Drosophila melanogaster tst (LD23303p)

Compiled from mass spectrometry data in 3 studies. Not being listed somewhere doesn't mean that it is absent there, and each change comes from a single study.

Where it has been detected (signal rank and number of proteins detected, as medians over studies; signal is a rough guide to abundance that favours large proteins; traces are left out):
- S2R+ cells: rank 1400 of 4200 (1 study)
- prepupa: rank 4000 of 6900 (1 study)
- larva: rank 3500 of 5000 (1 study)

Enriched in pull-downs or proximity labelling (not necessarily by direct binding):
- oligo-dT polyA+ RNA pull-downs from Drosophila S2 cells; UV crosslinked vs non-crosslinked: quantified only in UV (n=3)
- oligo-dT polyA+ RNA pull-downs from Drosophila S2 cells; formaldehyde crosslinked vs non-crosslinked: quantified only in FA (n=3)